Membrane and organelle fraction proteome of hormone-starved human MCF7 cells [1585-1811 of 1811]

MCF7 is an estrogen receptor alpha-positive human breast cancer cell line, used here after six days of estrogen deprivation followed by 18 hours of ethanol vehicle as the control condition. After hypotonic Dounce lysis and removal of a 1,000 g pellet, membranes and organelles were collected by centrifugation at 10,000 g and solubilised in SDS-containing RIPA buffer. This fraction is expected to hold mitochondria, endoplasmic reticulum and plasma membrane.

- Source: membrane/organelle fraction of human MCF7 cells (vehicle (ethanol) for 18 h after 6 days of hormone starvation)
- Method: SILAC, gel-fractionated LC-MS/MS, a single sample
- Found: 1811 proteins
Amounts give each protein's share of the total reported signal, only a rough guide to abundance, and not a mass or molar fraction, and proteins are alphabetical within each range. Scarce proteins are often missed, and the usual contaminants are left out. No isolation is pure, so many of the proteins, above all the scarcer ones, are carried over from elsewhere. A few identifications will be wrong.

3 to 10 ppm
- ABHD14B [Q96IU4] — usual location: cytoplasm and nucleus
- ACLY [P53396] — usual location: cytoplasm and cytosol
- AIP [O00170] — usual location: cytoplasm
- AK1 [P00568] — usual location: cytoplasm
- AKT1 [P31749] — usual location: cytoplasm and nucleus
- ANXA3 [P12429]
- ANXA9 [O76027]
- AP1G2 [O75843] — usual location: Golgi and cytoplasmic vesicle membrane
- AP1S1 [P61966] — usual location: Golgi and cytoplasmic vesicle membrane
- ARFIP1 [P53367] — usual location: Golgi
- ATP6V1D [Q9Y5K8] — usual location: membrane and cytoplasmic vesicle
- BLOC1S1 [P78537] — usual location: mitochondrion and cytoplasm
- CARMIL1 [Q5VZK9] — usual location: cytoplasm and cytoskeleton
- CBX5 [P45973] — usual location: nucleus and chromosome
- CDC37 [Q16543] — usual location: cytoplasm
- CLPB [Q9H078] — usual location: mitochondrion
- CMC2 [Q9NRP2] — usual location: mitochondrion
- CNN2/CNN3 [Q99439]
- CNOT1 [A5YKK6] — usual location: cytoplasm and p-body
- CNOT9 [Q92600] — usual location: nucleus and cytoplasm
- COG2 [Q14746] — usual location: Golgi
- COG6 [Q9Y2V7] — usual location: Golgi
- COG8 [Q96MW5] — usual location: Golgi
- COMMD3 [Q9UBI1] — usual location: cytoplasm and nucleus
- COPG1 [Q9Y678] — usual location: cytoplasm and Golgi
- COPS5 [Q92905] — usual location: cytoplasm and cytosol
- CORO1A [P31146] — usual location: cytoplasm and cytoskeleton
- D2HGDH [Q8N465] — usual location: mitochondrion
- DCTN2 [Q13561] — usual location: cytoplasm and cytoskeleton
- DCTN5 [Q9BTE1] — usual location: cytoplasm and cytoskeleton
- DCTPP1 [Q9H773] — usual location: mitochondrion and nucleus
- DDT/DDTL [P30046] — usual location: cytoplasm
- DDX3Y/DDX3X [O15523] — usual location: cytoplasm and nucleus
- DNAJB1 [P25685] — usual location: cytoplasm and nucleus
- DNAJC1 [Q96KC8] — usual location: endoplasmic reticulum and nucleus
- DNPEP [Q9ULA0] — usual location: cytoplasm
- EIF1AX/EIF1AY [P47813] — usual location: cytoplasm
- EIF3H [O15372] — usual location: cytoplasm
- EIF4G1 [Q04637] — usual location: cytoplasm and nucleus
- ELAVL1 [Q15717] — usual location: cytoplasm and nucleus
- EPB41L2 [O43491] — usual location: cytoplasm and cytoskeleton
- ERBIN [Q96RT1] — usual location: cell junction and hemidesmosome
- ERLEC1 [Q96DZ1] — usual location: endoplasmic reticulum
- FAM136A [Q96C01]
- FAM177A1 [Q8N128]
- FAM98C [Q17RN3]
- FANCI [Q9NVI1] — usual location: nucleus and cytoplasm
- FIBP [O43427] — usual location: nucleus and endomembrane system
- FLII [Q13045] — usual location: nucleus and cytoplasm
- FXN [Q16595] — usual location: mitochondrion and cytoplasm
- GATD1 [Q8NB37] — usual location: secreted and early endosome
- GLIPR2 [Q9H4G4] — usual location: Golgi
- GLTP [Q9NZD2] — usual location: cytoplasm
- GOLGA5 [Q8TBA6] — usual location: Golgi
- GOLIM4 [O00461] — usual location: Golgi and endosome membrane
- H1-4 [P10412] — usual location: nucleus and chromosome
- HIRIP3 [Q9BW71] — usual location: nucleus
- HMGA1 [P17096] — usual location: nucleus and chromosome
- HNRNPA3 [P51991] — usual location: nucleus
- HNRNPD [Q14103] — usual location: nucleus and cytoplasm
- IMP3 [Q9NV31] — usual location: nucleus and nucleolus
- KIF4A/KIF4B [O95239] — usual location: nucleus and cytoplasm
- LIG3 [P49916] — usual location: mitochondrion and nucleus
- LRRC49 [Q8IUZ0] — usual location: cytoplasm and cytoskeleton
- LYPLA2 [O95372] — usual location: cytoplasm
- MAGOHB [Q96A72] — usual location: nucleus
- MAPRE1 [Q15691] — usual location: cytoplasm and cytoskeleton
- MAX [P61244] — usual location: nucleus and cell projection
- MCM7 [P33993] — usual location: nucleus and chromosome
- MPV17L2 [Q567V2] — usual location: membrane and mitochondrion
- MRPS9 [P82933] — usual location: mitochondrion
- MTOR [P42345] — usual location: lysosome and endoplasmic reticulum
- MUC5B [Q9HC84] — usual location: secreted
- MYCBP [Q99417] — usual location: cytoplasm and nucleus
- MYD88 [Q99836] — usual location: cytoplasm and nucleus
- NAA50 [Q9GZZ1] — usual location: cytoplasm and nucleus
- NAP1L4 [Q99733] — usual location: nucleus and cytoplasm
- NAT14 [Q8WUY8] — usual location: membrane
- NCS1 [P62166] — usual location: Golgi and postsynaptic density
- NELFCD [Q8IXH7] — usual location: nucleus
- NENF [Q9UMX5] — usual location: secreted and extracellular space
- NFYC [Q13952] — usual location: nucleus
- NHP2 [Q9NX24] — usual location: nucleus and nucleolus
- NKIRAS2 [Q9NYR9] — usual location: cytoplasm
- NMD3 [Q96D46] — usual location: cytoplasm and nucleus
- NOP10 [Q9NPE3] — usual location: nucleus and nucleolus
- NOP58 [Q9Y2X3] — usual location: nucleus and nucleolus
- NRBP1 [Q9UHY1] — usual location: cytoplasm and cell cortex
- NT5DC2 [Q9H857] — usual location: cytoplasm
- NUDT21 [O43809] — usual location: nucleus and cytoplasm
- NUDT5 [Q9UKK9] — usual location: nucleus
- NUP205 [Q92621] — usual location: nucleus and nuclear pore complex
- NUP93 [Q8N1F7] — usual location: nucleus and nuclear pore complex
- OSBPL8 [Q9BZF1] — usual location: endoplasmic reticulum and nucleus
- PAK2 [Q13177] — usual location: cytoplasm and nucleus
- PAWR [Q96IZ0] — usual location: cytoplasm and nucleus
- PBDC1 [Q9BVG4]
- PCLAF [Q15004] — usual location: nucleus and cytoplasm
- PDAP1 [Q13442]
- PDLIM7 [Q9NR12] — usual location: cytoplasm and cytoskeleton
- PFDN2 [Q9UHV9] — usual location: nucleus and cytoplasm
- PGLS [O95336] — usual location: cytoplasm
- PIP4K2C [Q8TBX8] — usual location: endoplasmic reticulum and cytoplasm
- PIP4P1 [Q86T03] — usual location: late endosome membrane and lysosome
- PKP3 [Q9Y446] — usual location: nucleus and cell junction
- POLR2B [P30876] — usual location: nucleus
- POLR2G [P62487] — usual location: nucleus
- PPIH [O43447] — usual location: nucleus and cytoplasm
- PPP1CC [P36873] — usual location: cytoplasm and nucleus
- PPP1R7 [Q15435] — usual location: nucleus
- PRCP [P42785] — usual location: lysosome
- PRKAR2A [P13861] — usual location: cytoplasm and cell membrane
- PSMG1 [O95456] — usual location: cytoplasm and endoplasmic reticulum
- PURB [Q96QR8] — usual location: nucleus
- PYCARD [Q9ULZ3] — usual location: cytoplasm and inflammasome
- RAB4A/RAB4B [P20338] — usual location: membrane and cytoplasm
- RABGAP1 [Q9Y3P9] — usual location: cytoplasm and cytosol
- RGS19 [P49795] — usual location: membrane
- SDC1 [P18827] — usual location: membrane and secreted
- SLC29A1 [Q99808] — usual location: basolateral cell membrane and apical cell membrane
- SMARCC2 [Q8TAQ2] — usual location: nucleus
- SNF8 [Q96H20] — usual location: cytoplasm and endosome membrane
- SNX2 [O60749] — usual location: early endosome membrane and cell projection
- SNX5 [Q9Y5X3] — usual location: endosome and early endosome
- SPRYD7 [Q5W111]
- SRP19 [P09132] — usual location: cytoplasm and nucleus
- SSH3 [Q8TE77] — usual location: cytoplasm and cytoskeleton
- STAT3 [P40763] — usual location: cytoplasm and nucleus
- STX16 [O14662] — usual location: Golgi and cytoplasm
- STX5 [Q13190] — usual location: endoplasmic reticulum and Golgi
- SUGT1 [Q9Y2Z0] — usual location: cytoplasm and nucleus
- SUMF2 [Q8NBJ7] — usual location: endoplasmic reticulum
- SVIL [O95425] — usual location: cell membrane and cytoplasm
- SYTL4 [Q96C24] — usual location: membrane and cell membrane
- TBCA [O75347] — usual location: cytoplasm and cytoskeleton
- TGOLN2 [O43493] — usual location: cell membrane and Golgi
- TJP2 [Q9UDY2] — usual location: cell junction and adherens junction
- TMEM35B [Q8NCS4] — usual location: membrane
- TNPO2 [O14787] — usual location: cytoplasm and nucleus
- TRIOBP [Q9H2D6] — usual location: nucleus and cytoplasm
- U2AF1/U2AF1L4 [Q01081] — usual location: nucleus
- UBA5 [Q9GZZ9] — usual location: cytoplasm and nucleus
- UBE2C [O00762]
- UBE2H [P62256]
- UBE2I [P63279] — usual location: nucleus and cytoplasm
- YKT6 [O15498] — usual location: cytoplasm and cytosol
- ZFP91 [Q96JP5] — usual location: nucleus
- ZYX [Q15942] — usual location: cytoplasm and cytoskeleton

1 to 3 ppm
- ABHD17C [Q6PCB6] — usual location: recycling endosome membrane and cell projection
- AIMP2 [Q13155] — usual location: cytoplasm and cytosol
- AP2S1 [P53680] — usual location: cell membrane and membrane
- ARFGEF2/ARFGEF1 [Q9Y6D5] — usual location: cytoplasm and membrane
- ATXN10 [Q9UBB4] — usual location: cytoplasm and perinuclear region
- BUD31 [P41223] — usual location: nucleus
- CAB39L [Q9H9S4]
- CENPM [Q9NSP4] — usual location: nucleus and cytoplasm
- CHRAC1 [Q9NRG0] — usual location: nucleus
- CIAO2B [Q9Y3D0] — usual location: nucleus and cytoplasm
- CSNK1G1 [Q9HCP0] — usual location: cytoplasm
- CSRP2 [Q16527] — usual location: nucleus
- DDR1 [Q08345] — usual location: cell membrane and secreted
- EIF2B2 [P49770] — usual location: cytoplasm and cytosol
- F8A1 [P23610] — usual location: cytoplasm and nucleus
- GAPVD1 [Q14C86] — usual location: membrane and endosome
- GATA3 [P23771] — usual location: nucleus
- GEMIN4 [P57678] — usual location: cytoplasm and nucleus
- GNA14 [O95837]
- GOLGB1 [Q14789] — usual location: Golgi
- GORASP2/GORASP1 [Q9H8Y8] — usual location: Golgi and endoplasmic reticulum
- GPX8 [Q8TED1] — usual location: membrane
- HDAC1 [Q13547] — usual location: nucleus
- HNRNPAB [Q99729] — usual location: nucleus and cytoplasm
- KPNA1 [P52294] — usual location: cytoplasm and nucleus
- KPNA3 [O00505] — usual location: cytoplasm and nucleus
- LAD1 [O00515] — usual location: secreted and extracellular space
- LYPD3 [O95274] — usual location: cell membrane
- MARS1 [P56192] — usual location: cytoplasm and cytosol
- MED20 [Q9H944] — usual location: nucleus
- MMS19 [Q96T76] — usual location: nucleus and cytoplasm
- MRPS17 [Q9Y2R5] — usual location: mitochondrion
- MTREX [P42285] — usual location: nucleus and nucleoplasm
- NCDN [Q9UBB6] — usual location: cytoplasm and cytosol
- NEK7/NEK6 [Q8TDX7] — usual location: nucleus and cytoplasm
- NELFB [Q8WX92] — usual location: nucleus
- NOP56 [O00567] — usual location: nucleus and nucleolus
- NUP155 [O75694] — usual location: nucleus and nuclear pore complex
- PACS1 [Q6VY07] — usual location: Golgi
- PAPSS2 [O95340]
- PPP2R5D [Q14738] — usual location: cytoplasm and nucleus
- PPP2R5E [Q16537] — usual location: cytoplasm
- PRUNE1 [Q86TP1] — usual location: cytoplasm and nucleus
- PSMC4 [P43686] — usual location: cytoplasm and nucleus
- RNF185 [Q96GF1] — usual location: mitochondrion and endoplasmic reticulum
- RPL37A [P61513] — usual location: cytoplasm
- RTRAF [Q9Y224] — usual location: nucleus and cytoplasm
- SEC31A [O94979] — usual location: cytoplasm and cytoplasmic vesicle
- SERF2 [P84101]
- SLC4A7/SLC4A8/SLC4A10 [Q9Y6M7] — usual location: basolateral cell membrane and apical cell membrane
- SPC25 [Q9HBM1] — usual location: nucleus and chromosome
- SRP68 [Q9UHB9] — usual location: cytoplasm and nucleus
- SRSF2/SRSF8 [Q01130] — usual location: nucleus and nucleoplasm
- SULT1A1/SULT1A4/SULT1A3/… [P50225] — usual location: cytoplasm
- SULT2B1 [O00204] — usual location: cytoplasm and cytosol
- TIPRL [O75663] — usual location: cytoplasm
- TOR2A [Q5JU69] — usual location: endoplasmic reticulum
- TUBB6 [Q9BUF5] — usual location: cytoplasm and cytoskeleton
- U2AF2 [P26368] — usual location: nucleus
- UBE2Q1/UBE2Q2 [Q7Z7E8] — usual location: nucleus and cell projection
- UBE2Z [Q9H832] — usual location: cytoplasm and nucleus
- UBR4 [Q5T4S7] — usual location: cytoplasm and cytoskeleton
- VPS4B [O75351] — usual location: late endosome membrane
- WDR5 [P61964] — usual location: nucleus
- YBX1 [P67809] — usual location: cytoplasm and nucleus
- YRDC [Q86U90] — usual location: cytoplasm and mitochondrion

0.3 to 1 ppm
- ATG3 [Q9NT62] — usual location: cytoplasm
- COPS8 [Q99627] — usual location: cytoplasm and nucleus
- MED30 [Q96HR3] — usual location: nucleus
- MRGBP [Q9NV56] — usual location: nucleus
- RIPK1 [Q13546] — usual location: cytoplasm and cell membrane
- RUFY1/RUFY3/RUFY2 [Q96T51] — usual location: early endosome membrane
- SHC1/SHC2 [P29353] — usual location: cytoplasm and cell junction
- SMAD3/SMAD2/SMAD9 [P84022] — usual location: cytoplasm and nucleus
- TTI2 [Q6NXR4]

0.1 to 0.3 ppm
- PPP2R5A [Q15172] — usual location: cytoplasm and nucleus
- RFC4 [P35249] — usual location: nucleus

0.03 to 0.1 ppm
- SMARCD2 [Q92925] — usual location: nucleus
- SNRNP200 [O75643] — usual location: nucleus